# NCU04228 – Phytanoyl-CoA dioxygenase, Neurospora crassa

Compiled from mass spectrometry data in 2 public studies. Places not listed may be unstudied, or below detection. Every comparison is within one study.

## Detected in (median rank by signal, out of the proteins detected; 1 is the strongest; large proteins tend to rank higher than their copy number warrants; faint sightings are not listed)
cultured cells  #1300 of 3600 (1 study)
conidia  #1500 of 3600 (1 study)
mycelium  #1500 of 3600 (1 study)